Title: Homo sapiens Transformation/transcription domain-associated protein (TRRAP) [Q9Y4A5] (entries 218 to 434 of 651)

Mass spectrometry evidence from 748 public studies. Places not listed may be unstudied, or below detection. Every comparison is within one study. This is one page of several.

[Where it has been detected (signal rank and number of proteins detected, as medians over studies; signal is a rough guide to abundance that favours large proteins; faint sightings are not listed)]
• UM-UC-3 cells [no. 2000 of 5200 (1 study)]
• Jurkat cells [no. 2200 of 6500 (13 studies, middle half 1700 to 2900)]
• WM239A cells [no. 2400 of 7200 (1 study)]
• HEK293 Flp-In cells [no. 2600 of 8400 (1 study)]
• MO3.13 cells [no. 1600 of 3200 (1 study)]
• MDA-MB-231 cells [no. 2200 of 6400 (15 studies, middle half 1500 to 2600)]
• HEK293 cells [no. 2300 of 7000 (34 studies, middle half 1600 to 2800)]
• HFFF-TERT fibroblasts (Homo sapiens with Vaccinia virus) [no. 2300 of 6900 (2 studies, 1500 to 3100)]
• lung [no. 2800 of 9800 (2 studies, 1900 to 3700)]
• peripheral blood leukocytes [no. 1800 of 4100 (1 study)]
• 2-cell embryo [no. 2200 of 6100 (1 study)]
• THP-1 cells (Homo sapiens with Semliki Forest virus) [no. 2000 of 4900 (1 study)]
• K562 cells [no. 2300 of 6500 (18 studies, middle half 1100 to 3400)]
• C-28/I2 cells [no. 1800 of 3800 (1 study)]
• hESC-derived organoids [no. 2400 of 7200 (1 study)]
• iPSC-derived macrophages [no. 2800 of 9100 (1 study)]
• glioma stem cells [no. 2400 of 7000 (3 studies, 2100 to 4400)]
• DKFZ-BT40 cells [no. 2200 of 5600 (1 study)]
• NB4 cells [no. 2000 of 4900 (2 studies, 1400 to 2700)]
• bladder cancer cell lines [no. 2000 of 4900 (1 study)]
• HD-MB03 cells [no. 1900 of 4300 (2 studies, 1900 to 2000)]
• iPSC-derived cardiomyocytes [no. 2400 of 6500 (3 studies, 2200 to 2900)]
• fibroblasts [no. 2400 of 6800 (5 studies, 1100 to 2900)]
• LGG275 astrocytoma cells [no. 2200 of 5300 (1 study)]
• blood neutrophils [no. 2000 of 4300 (5 studies, 520 to 2600)]
• SEM cells [no. 2700 of 8100 (1 study)]
• mesenchymal stem cells [no. 2500 of 6900 (2 studies, 1700 to 3200)]
• HPB-ALL cells [no. 1700 of 3200 (1 study)]
• imBMEP-A cells [no. 1800 of 3500 (1 study)]
• liver sinusoidal endothelial cells [no. 2500 of 6800 (1 study)]
• OCI-AML2 cells [no. 2200 of 5200 (2 studies, 1700 to 2700)]
• skin [no. 2100 of 4600 (2 studies, 840 to 3300)]
• P12-ICHIKAWA cells [no. 1800 of 3300 (1 study)]
• lung adenocarcinoma cells [no. 2600 of 7100 (2 studies, 1800 to 3400)]
• SW480 cells [no. 2500 of 6700 (6 studies, 1200 to 3500)]
• skin tumor [no. 2500 of 6500 (1 study)]
• AML cells [no. 2300 of 5700 (3 studies, 710 to 3200)]
• SK-OV-3 cells [no. 2100 of 4800 (1 study)]
• iPSC-derived astrocytes (Homo sapiens with JC polyomavirus) [no. 2700 of 7600 (1 study)]
• HaCaT cells [no. 2800 of 8400 (3 studies, 2400 to 3600)]
• VCaP cells [no. 2500 of 6300 (2 studies, 1200 to 3700)]
• iPSC-derived neurons [no. 2500 of 6800 (6 studies, 1200 to 4500)]
• OPM-2 cells [no. 2800 of 8100 (1 study)]
• RT-112 cells [no. 1600 of 2600 (2 studies, 1400 to 1800)]
• SW1990 cells [no. 2600 of 7000 (1 study)]
• OV81.2 cells [no. 2700 of 7200 (1 study)]
• thymus [no. 1700 of 3100 (1 study)]
• enteroids [no. 2500 of 6300 (1 study)]
• regulatory T cells [no. 1800 of 3100 (1 study)]
• pelvis bone marrow [no. 2400 of 5500 (1 study)]
• patient-derived tumoroids [no. 2600 of 6600 (1 study)]
• HCT-15 cells [no. 2300 of 5400 (1 study)]
• synovial membrane [no. 2700 of 7000 (1 study)]
• kidney [no. 2600 of 6400 (1 study)]
• bone marrow stromal stem cells [no. 1900 of 3700 (1 study)]
• brain endothelial cells [no. 3000 of 8500 (1 study)]
• LP-1 cells [no. 2900 of 8100 (1 study)]
• DKFZ-BT66 cells [no. 2400 of 5700 (1 study)]
• H4 cells [no. 2300 of 5100 (1 study)]
• OVCAR-8 cells [no. 2600 of 6300 (2 studies, 1100 to 4000)]
• trophectoderm-like cells [no. 3000 of 8600 (1 study)]
• A375R cells [no. 2400 of 5600 (1 study)]
• HFFF2 cells [no. 2600 of 6700 (1 study)]
• iPS cells [no. 2700 of 7100 (2 studies, 2200 to 3300)]
• cortical organoids [no. 2400 of 5500 (2 studies, 1700 to 3100)]
• conventional CD4+ T cells [no. 1800 of 3000 (1 study)]
• LM3 cells [no. 2400 of 5300 (1 study)]
• Hs 578T cells [no. 2500 of 5600 (2 studies, 2300 to 2600)]
• A549 cells [no. 2700 of 6500 (19 studies, middle half 2000 to 3300)]
• pluripotent stem cell-derived neurons [no. 2100 of 4100 (1 study)]
• CHME3 cells [no. 2000 of 3800 (1 study)]
• urothelial tumoroids [no. 2000 of 3800 (1 study)]
• SK-N-BE(2) cells [no. 2700 of 6600 (2 studies, 1300 to 4100)]
• pancreatic cancer cells [no. 2600 of 6300 (3 studies, 820 to 3100)]
• granulosa cells [no. 2400 of 5200 (2 studies, 940 to 3800)]
• neutrophils [no. 1800 of 3000 (1 study)]
• U-87 MG cells [no. 3000 of 7900 (2 studies, 2300 to 3700)]
• kidney endothelial cells [no. 3100 of 8500 (1 study)]
• SW1463 cells [no. 3100 of 8600 (1 study)]
• PSN1 cells [no. 3200 of 8900 (1 study)]
• CD34+ bone marrow cells [no. 2200 of 4100 (1 study)]
• lung endothelial cells [no. 3100 of 8500 (1 study)]
• ovarian tumor [no. 2900 of 7300 (3 studies, 2400 to 3500)]
• aortic endothelial cells [no. 3200 of 8600 (1 study)]
• MEG-01 cells [no. 3000 of 7400 (1 study)]
• PC-3 cells [no. 2800 of 6600 (8 studies, middle half 2100 to 4200)]
• A2780 cells [no. 2900 of 7300 (3 studies)]
• induced regulatory T cells [no. 2000 of 3500 (1 study)]
• melanoma [no. 3000 of 7400 (2 studies, 2700 to 3200)]
• organotypic epidermis [no. 2800 of 6700 (1 study)]
• soleus muscle [no. 2600 of 5800 (1 study)]
• BT-474 cells [no. 2700 of 6100 (3 studies, 120 to 3100)]
• activated CD4+ T cells [no. 2100 of 3400 (1 study)]
• neuroblastoma cells [no. 2200 of 3800 (1 study)]
• CD3+ T cells [no. 2000 of 3100 (1 study)]
• DLD-1 cells [no. 2600 of 5600 (6 studies, 1100 to 3800)]
• H441 cells [no. 3100 of 7600 (3 studies, 2000 to 3500)]
• CCRF-CEM cells [no. 2100 of 3600 (1 study)]
• pancreatic duct-like organoids [no. 2600 of 5200 (2 studies, 2500 to 2600)]
• SUP-T1 cells [no. 2000 of 3100 (1 study)]
• NT2-D1 cells [no. 2500 of 4800 (1 study)]
• breast [no. 2700 of 5900 (1 study)]
• KARPAS-45 cells [no. 2100 of 3400 (1 study)]
• iPSC-derived retinal pigment epithelium [no. 3100 of 7600 (1 study)]
• lymphoma cell lines [no. 3400 of 9100 (1 study)]
• pancreatic tumor [no. 3300 of 8200 (2 studies, 2800 to 3700)]
• HUVEC-CS cells [no. 2800 of 5900 (1 study)]
• PEO1 cells [no. 2900 of 6300 (1 study)]
• MV4-11 cells [no. 3000 of 6700 (5 studies, 1800 to 4300)]
• blastocyst [no. 2800 of 5800 (1 study)]
• MM.1S cells [no. 2800 of 5900 (5 studies, 240 to 3600)]
• U251 cells [no. 3000 of 6600 (2 studies, 2900 to 3100)]
• AC16 cells [no. 2900 of 6500 (2 studies, 2500 to 3400)]
• OMM2.3 cells [no. 2100 of 3300 (1 study)]
• tumor [no. 2900 of 6200 (1 study)]
• mammary xenograft tumor (Homo sapiens with Mus musculus) [no. 3300 of 8100 (1 study)]
• iPSC-derived myoblasts [no. 2800 of 5700 (1 study)]
• DAOY cells [no. 2800 of 5900 (2 studies, 2700 to 3000)]
• diffuse intrinsic pontine glioma cells [no. 2400 of 4100 (1 study)]
• monocytes (Homo sapiens with Zika virus) [no. 2000 of 2800 (1 study)]
• Calu-3 cells [no. 3200 of 7400 (2 studies, 2000 to 4400)]
• liver [no. 2600 of 5000 (4 studies, 2100 to 3500)]
• liver endothelial cells [no. 3400 of 8400 (1 study)]
• retinal pigment epithelium [no. 3200 of 7100 (1 study)]
• HMC3 cells [no. 3400 of 8100 (2 studies, 2800 to 4000)]
• Burkitt lymphoma tumor [no. 2600 of 4900 (1 study)]
• cardiac endothelial cells [no. 3400 of 8400 (1 study)]
• hepatic progenitor cells [no. 2200 of 3400 (1 study)]
• Ramos cells [no. 3100 of 6600 (3 studies, 2000 to 4200)]
• MOLT-16 cells [no. 2200 of 3400 (1 study)]
• HepG2 cells [no. 3100 of 6700 (15 studies, middle half 2000 to 3300)]
• LS174T cells [no. 2900 of 6000 (1 study)]
• SUM159PT cells [no. 2800 of 5600 (5 studies, 140 to 3000)]
• colon organoids [no. 2800 of 5400 (2 studies, 970 to 4600)]
• HFF-1 cells (Homo sapiens with Human betaherpesvirus 5) [no. 2700 of 5100 (1 study)]
• blood outgrowth endothelial cells [no. 3500 of 8300 (1 study)]
• PEER cells [no. 2200 of 3400 (1 study)]
• prostate cancer cells [no. 3500 of 8400 (2 studies, 3300 to 3800)]
• SCC13 cells [no. 2500 of 4400 (1 study)]
• HaCaT cells (Homo sapiens with Human alphaherpesvirus 1) [no. 2900 of 5800 (1 study)]
• valve interstitial cells [no. 3400 of 7600 (1 study)]
• H9 embryonic stem cells [no. 2600 of 4600 (1 study)]
• low-density neutrophils [no. 2200 of 3200 (1 study)]
• heart left ventricle [no. 2800 of 5300 (2 studies, 1300 to 4300)]
• LOUCY cells [no. 2400 of 3600 (1 study)]
• mature monocyte-derived dendritic cells (Homo sapiens with human herpesvirus 1) [no. 2400 of 3800 (1 study)]
• testis [no. 3000 of 5700 (1 study)]
• BE(2)-C cells [no. 3400 of 7400 (1 study)]
• ALL-SIL cells [no. 2300 of 3300 (1 study)]
• chronic lymphocytic leukemia cells [no. 2500 of 4000 (2 studies, 2100 to 2900)]
• CD8+ CAR-T cells [no. 3200 of 6400 (1 study)]
• iPSC-derived cardioids [no. 2700 of 4600 (1 study)]
• macrophages [no. 2500 of 3900 (1 study)]
• cerebral organoids [no. 3000 of 5700 (8 studies, middle half 2300 to 3200)]
• skull bone marrow [no. 2600 of 4300 (1 study)]
• glioblastoma stem cells [no. 2300 of 3400 (1 study)]
• HSB-2 cells [no. 2300 of 3300 (1 study)]
• BJ-5ta cells [no. 3200 of 6400 (1 study)]
• MNT-1 cells [no. 3100 of 5800 (2 studies, 2100 to 4000)]
• mature monocyte-derived dendritic cells [no. 2500 of 3800 (1 study)]
• OECM-1 cells [no. 3300 of 6700 (1 study)]
• vertebra bone marrow [no. 3000 of 5400 (1 study)]
• EBC-1 cells [no. 3400 of 7100 (1 study)]
• QBI-293 cells [no. 3400 of 7000 (1 study)]
• ERα-CALUX cells [no. 2800 of 4700 (1 study)]
• T cells [no. 2800 of 4800 (2 studies, 2300 to 3400)]
• white matter [no. 3400 of 6900 (1 study)]
• SiHa cells (Homo sapiens with Human papillomavirus type 16) [no. 2600 of 3900 (1 study)]
• A549 cells (Homo sapiens with Severe acute respiratory syndrome coronavirus 2) [no. 2800 of 4500 (3 studies, 2400 to 3100)]
• neural progenitor cells [no. 3500 of 7300 (3 studies, 2600 to 3600)]
• KMS-34 cells [no. 2800 of 4700 (1 study)]
• nasal epithelium ALI culture (Homo sapiens with Severe acute respiratory syndrome coronavirus 2) [no. 2700 of 4300 (1 study)]
• skin fibroblasts [no. 2800 of 4500 (3 studies, 2600 to 6000)]
• urothelial tumor cells [no. 2500 of 3700 (1 study)]
• H460 cells [no. 3400 of 6500 (1 study)]
• breast tumor [no. 3400 of 6700 (1 study)]
• induced hepatocytes [no. 3200 of 5900 (1 study)]
• colon mucosa [no. 2900 of 4900 (1 study)]
• interventricular septum [no. 3100 of 5400 (1 study)]
• EA.hy926 cells [no. 3800 of 7900 (2 studies, 3100 to 4400)]
• colorectal tumor [no. 3800 of 8000 (2 studies, 3000 to 4600)]
• MRC-5 cells (Homo sapiens with Simian adenovirus Y25 with Severe acute respiratory syndrome coronavirus 2) [no. 3300 of 5900 (1 study)]
• A1847 cells [no. 2900 of 4400 (1 study)]
• HFF-1 cells [no. 3700 of 7200 (2 studies, 2600 to 4800)]
• iPSC-derived dopaminergic neurons [no. 4100 of 8800 (1 study)]
• placenta barrier model [no. 3700 of 7000 (1 study)]
• A431 cells [no. 3900 of 8000 (2 studies, 2900 to 4900)]
• MRC-5 cells [no. 3400 of 5900 (1 study)]
• KM12SM cells [no. 3600 of 6700 (1 study)]
• KM12C cells [no. 3600 of 6800 (1 study)]
• endothelial colony forming cells [no. 4000 of 8300 (1 study)]
• pancreatic islets [no. 3000 of 4700 (1 study)]
• dentate gyrus [no. 3100 of 4900 (1 study)]
• IGROV1 cells [no. 3200 of 5200 (1 study)]
• iPSC-derived endothelial cells [no. 3700 of 6700 (1 study)]
• NCI-H292 cells [no. 3400 of 6000 (1 study)]
• CD4+ CAR-T cells [no. 3200 of 5100 (1 study)]
• ovarian carcinoma [no. 3000 of 4400 (1 study)]
• HEL cells [no. 3300 of 5500 (1 study)]
• Huh1 cells [no. 3400 of 5900 (2 studies, 1600 to 5300)]
• BT40 cells [no. 3100 of 4600 (1 study)]
• ES-2 cells [no. 3200 of 4800 (1 study)]
• hCMEC/D3 cells [no. 3400 of 5500 (2 studies, 1600 to 5200)]
• HUVEC [no. 4000 of 7500 (4 studies, 2800 to 4100)]
• LNCaP cells [no. 3600 of 6300 (5 studies, 770 to 4400)]
• hepatic stellate cells [no. 3700 of 6400 (1 study)]
• neurons [no. 3500 of 5800 (1 study)]
• hepatocytes [no. 3300 of 5200 (1 study)]
• craniopharyngioma [no. 3400 of 5300 (1 study)]
• HEK293T cells (Homo sapiens with Severe acute respiratory syndrome coronavirus 2) [no. 3400 of 5200 (1 study)]
• SKOV3-IP1 cells [no. 3700 of 6300 (1 study)]
• NIH:OVCAR-3 cells [no. 3300 of 4900 (1 study)]
• double-positive cells [no. 3500 of 5800 (1 study)]
• intestinal epithelial cell monolayers [no. 3500 of 5500 (1 study)]
• kidney tubulointerstitium [no. 3900 of 6800 (1 study)]
• brain [no. 3500 of 5700 (2 studies, 3200 to 3900)]
• 143B cells [no. 3200 of 4500 (1 study)]